Pseudomonas aeruginosa Rubredoxin-NAD(+) reductase (alkT)

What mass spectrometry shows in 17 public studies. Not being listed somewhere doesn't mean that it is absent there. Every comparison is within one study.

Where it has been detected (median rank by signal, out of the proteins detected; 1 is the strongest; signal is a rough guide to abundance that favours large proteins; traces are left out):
- cultured cells: rank 830 of 2800 (13 studies, middle half 620 to 1100)
- cultured cells (Pseudomonas aeruginosa with Pseudomonas phage phiKZ): rank 1500 of 3000 (2 studies, 1400 to 1600)
- intracellular in epithelial cells (Pseudomonas aeruginosa with Homo sapiens): rank 2200 of 4200 (1 study)
- cultured cells (Pseudomonas aeruginosa with Pseudomonas phage WCHPA-P1): rank 2200 of 3400 (1 study)

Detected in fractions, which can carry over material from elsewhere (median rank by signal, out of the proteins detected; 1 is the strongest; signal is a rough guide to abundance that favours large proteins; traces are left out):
- cultured cells, membranes: rank 1000 of 3600 (1 study)

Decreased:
- carbenicillin (4 h) vs untreated 4 h control, in Pseudomonas aeruginosa clinical isolate LESB58 grown in cation-adjusted Mueller-Hinton broth: 1.6× (n=4)

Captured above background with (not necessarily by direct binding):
- heme probe IW28 vs DMSO, in probe-labelled, biotin-enriched proteins from Pseudomonas aeruginosa PAO1 cells: 2× (n=4)